== Homo sapiens CCL15 – C-C motif chemokine 15 ==

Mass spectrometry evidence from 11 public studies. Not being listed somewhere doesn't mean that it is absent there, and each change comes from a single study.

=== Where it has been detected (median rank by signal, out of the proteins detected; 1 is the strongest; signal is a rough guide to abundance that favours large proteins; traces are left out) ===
* bronchoalveolar lavage fluid  rank 510 of 2000 (1 study)
* monocyte-derived macrophages  rank 1600 of 6300 (2 studies, 1100 to 2100)
* amniotic fluid  rank 840 of 1800 (1 study)
* HT-29 cells  rank 5200 of 9400 (2 studies, 5100 to 5400)
* colorectal tumor  rank 6300 of 10000 (1 study)

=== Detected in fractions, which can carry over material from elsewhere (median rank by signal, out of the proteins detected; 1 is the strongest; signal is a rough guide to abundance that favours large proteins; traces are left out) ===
* colorectal cancer organoids, culture medium  rank 190 of 3700 (1 study)
* LS1034 cells, culture medium  rank 730 of 5700 (1 study)

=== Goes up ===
* human Ff-I01 iPSCs differentiated into hepatocyte-like cells in 2D culture | day 11 of differentiation vs day 0 iPSCs | 1.7× (n=3)
* human Ff-I01 iPSCs differentiated into hepatocyte-like cells in 2D culture | day 13 of differentiation vs day 0 iPSCs | 4.1× (n=3)
* human Ff-I01 iPSCs differentiated into hepatocyte-like cells in 2D culture | day 17 of differentiation vs day 0 iPSCs | 88× (n=2)
* human Ff-I01 iPSCs differentiated into hepatocyte-like cells in 2D culture | day 21 of differentiation vs day 0 iPSCs | 110× (n=3)
* urine of adult people | CKD stage 5 vs healthy controls | 7.2× (n=6)
* urine of adult people | CKD stage 5 vs CKD stage 1 | 4.5× (n=9)